(thale cress) hypothetical protein (At5g64160), Arabidopsis thaliana [AT5G64160]

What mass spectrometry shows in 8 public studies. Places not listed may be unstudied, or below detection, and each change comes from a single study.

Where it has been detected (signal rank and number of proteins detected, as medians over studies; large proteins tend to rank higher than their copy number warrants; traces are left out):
seedling — no. 3300 of 6100 (2 studies, 2900 to 3800)
cell suspension culture — no. 3300 of 4800 (1 study)

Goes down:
nitrogen starvation vs control with nitrogen, in atg8 nine-gene mutant — Arabidopsis thaliana plants — quantified only in atg8 control (n=4)

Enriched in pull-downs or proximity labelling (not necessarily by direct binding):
PININ-TurboID vs TurboID-YFP control — streptavidin pull-downs from 10-day-old Arabidopsis thaliana seedlings — quantified only in PININ-TurboID (n=3)
CRWN2-TurboID pull-down vs wild-type control — streptavidin pull-downs from one-week-old Arabidopsis thaliana seedlings — quantified only in CRWN2 bait (n=3)
CRWN3-TurboID pull-down vs wild-type control — streptavidin pull-downs from one-week-old Arabidopsis thaliana seedlings — quantified only in CRWN3 bait (n=3)
ACINUS-VENUS-TurboID pull-down vs YFP-TurboID control pull-down — anti-GFP pull-downs from nucleus-enriched extracts of 10-day-old Arabidopsis thaliana seedlings — quantified only in ACINUS bait (n=3)

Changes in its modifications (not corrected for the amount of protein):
S28 phosphorylation (AT5G64160): phosphate vs phosphate-starved — Arabidopsis thaliana suspension cell cultures — 3.4-fold lower (n=4)